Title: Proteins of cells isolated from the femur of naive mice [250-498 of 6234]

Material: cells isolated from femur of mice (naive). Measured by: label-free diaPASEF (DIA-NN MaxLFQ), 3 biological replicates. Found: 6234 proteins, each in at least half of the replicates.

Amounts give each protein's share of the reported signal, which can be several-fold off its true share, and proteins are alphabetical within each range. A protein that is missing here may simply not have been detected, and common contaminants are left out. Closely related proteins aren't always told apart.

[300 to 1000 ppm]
A2m
Abcb6
Aco2
Actn1
Actr3
Ak2
Aldoart2
Alox5ap
Alyref
Anp32a
Anp32b
Anxa11
Anxa6
Aqp1
Arhgdia
Arhgef11
Arpc2
Arpc4
Atic
Atp5pd
Atp5pf
Bin2
Bsg
C1qbp
Calu
Capg
Caprin1
Carmil2
Cat
Cct2
Cct3
Cct4
Cct8
Cd44
Cdc34
Cdc42
Ckm
Cnn2
Col1a1
Cox5b
Cox6b1
Cox7a2
Creg1
Crip1
Crocc
Cs
Ctsd
Ctsg
Ctsz
Cyc1
Dars1
Dbnl
Ddost
Ddt
Dld
Dlst
Dstn
Eef1g
Efhd2
Eif1/Eif1b
Eif3a
Eif4b
Eml5
Eml6
Eno3
Ephb6
Epx
Erh
Erp29
Etfb
Ezr
Fabp5
Fanca
Fh
Fkbp3
G6pd2/G6pdx
Gatd1
Gda
Gdi2
Glo1
Glud1
Got2
Gsr
H1-0
H2-L
H2bc26/H2bu2
Hadhb
Hagh
Hbb-b2
Hdgf
Hexb
Hk3
Hmbs
Hmgb3
Hnrnpa1
Hnrnpc
Hnrnpl
Hnrnpm
Hspa4
Hspa9
Idh1
Idh2
Idh3a
Ifit1bl2
Iqgap1
Itgam
Itih4
Kidins220
Kpnb1
Lgals3
Lmna
Lmnb2
Lrg1
Lrrc59
Lsp1
Mcm3
Mki67
Mon1a
Mtco2
Myh11
Myo9a
Naca
Nap1l1
Ncf1
Ndufa4
Nefm
Nexn
Nme2
Numa1
Ostf1
Pdcd6ip
Pdia4
Pdia6
Pf4
Pgam1
Pgls
Pgrmc1
Phb1
Pnp
Prdx4
Prkcsh
Psma1
Psma5
Ptges3
Ptpn6
Ptprc
Rab15
Rab27a
Rab33b
Rab35
Rab7a
Raly
Ranbp1
Rbm3
Rbm39
Rbmx
Rcc2
Retnlg
Rhog
Rnf112
Rpl10a
Rpl11
Rpl13
Rpl22
Rpl23a
Rpl26
Rpl31
Rpl6
Rpl8
Rpn1
Rps11
Rps14
Rps3
Rps3a
Rps4x
Rps6
S100a11
S100a4
Sarnp
Scp2
Serbp1
Serpinc1
Sfpq
Shroom3
Slc3a2
Slk
Smpd2
Snap23
Snca
Spn
Spta1
Sptan1
Sptb
Sptbn1
Srrm2
Srsf7
Stom
Sun2
Syn2
Syncrip
Tcea1
Tfrc
Thbs1
Thrap3
Tlr6
Tma7
Tmc5
Tmed9
Tmod3
Tmpo
Tpm1
Tpm4
Trim28
Txnl1
U2af1
Uba1y/Uba1
Ube2i
Upf2
Uqcrb
Uqcrc1
Uqcrfs1
Uqcrh
Urod
Vamp8
Vapa
Vasp
Vcl
Vdac1
Vdac2
Vps9d1
Xrn1
Zdbf2
Znf207

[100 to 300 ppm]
Acaa2
Arpc1b
Atxn2l
Bpgm
Gsto1
Hadha
Lasp1
Myh3/Myh8/Myh6/…
Nsfl1c
Nucb1
Ogdh
Pafah1b2
Pdha1
Rabl3
Rps13
Tufm